Slc6a11 – Sodium- and chloride-dependent GABA transporter 3 in Rattus norvegicus

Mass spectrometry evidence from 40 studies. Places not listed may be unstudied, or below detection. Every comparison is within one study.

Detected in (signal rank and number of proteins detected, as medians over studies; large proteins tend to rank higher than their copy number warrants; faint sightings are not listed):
- cerebellar white matter; #140 of 4900 (1 study)
- spinal cord; #170 of 5500 (4 studies, 77 to 340)
- trigeminal ganglion; #260 of 4800 (1 study)
- brain; #220 of 3200 (9 studies, middle half 200 to 710)
- medial amygdala; #280 of 4500 (1 study)
- spinal dorsal horn; #180 of 1700 (1 study)
- ependymal cells; #210 of 1100 (1 study)
- lateral septum; #470 of 3800 (1 study)
- nucleus accumbens; #580 of 5900 (2 studies, 520 to 650)
- medial prefrontal cortex; #520 of 4500 (1 study)
- retina; #220 of 690 (1 study)
- hippocampus; #560 of 4400 (8 studies, middle half 480 to 1000)
- frontal cortex; #670 of 5800 (2 studies, 630 to 710)
- cerebellum molecular layer; #780 of 5100 (1 study)
- cerebral cortex; #710 of 3900 (1 study)
- neocortex; #730 of 3300 (1 study)
- cortical neurons; #1200 of 3300 (2 studies, 350 to 2000)

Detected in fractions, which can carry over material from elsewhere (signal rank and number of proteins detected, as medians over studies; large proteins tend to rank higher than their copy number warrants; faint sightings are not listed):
- frontal cortex, synaptosomes; #400 of 6700 (1 study)
- cortical neurons, cell surface; #170 of 830 (1 study)
- hippocampus, synaptosomes; #410 of 2100 (1 study)
- striatum, membranes; #520 of 2400 (1 study)
- hippocampus, synaptoneurosomes; #790 of 3800 (1 study)

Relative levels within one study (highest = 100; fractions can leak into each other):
- brain 100

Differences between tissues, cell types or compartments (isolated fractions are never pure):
- synaptic vesicle fraction vs synaptosome fraction [Rattus norvegicus brain]: 6.4x lower (n=3)
- brain vs liver [Rattus norvegicus]: quantified only in brain (n=3)
- liver vs brain [Rattus norvegicus]: quantified only in brain (n=8, technical repeats)